**Gallus gallus AAA domain-containing protein (YME1L1) [Q5ZIG8]**

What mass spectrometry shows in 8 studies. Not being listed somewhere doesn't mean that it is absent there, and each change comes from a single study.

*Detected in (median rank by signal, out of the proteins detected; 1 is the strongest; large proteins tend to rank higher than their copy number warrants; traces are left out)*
- DT40 cells	rank 1200 of 5100 (2 studies, 840 to 1500)
- bursa of Fabricius (Gallus gallus with Reticuloendotheliosis virus)	rank 1500 of 5600 (1 study)
- chondrogenic micromass culture	rank 1800 of 5900 (1 study)
- midbrain	rank 1900 of 5800 (1 study)
- liver	rank 2000 of 5300 (1 study)
- brain	rank 3300 of 6300 (1 study)

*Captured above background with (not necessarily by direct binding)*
- anti-GFP pull-down of PCM1-GFP vs IgG control pull-down — pull-downs of centriolar satellites from sucrose gradient fractions of chicken DT40 cells expressing PCM1-GFP — 8.3-fold (n=5)
- anti-GFP pull-down of PCM1-GFP vs IgG control pull-down, in CEP152 knockout cells — pull-downs of centriolar satellites from sucrose gradient fractions of chicken CEP152 knockout DT40 cells expressing PCM1-GFP — 13-fold (n=3)

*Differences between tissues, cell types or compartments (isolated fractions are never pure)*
- migrasomes (trypsin) vs cell body — Gallus gallus embryo cells — 1.5-fold higher (n=2)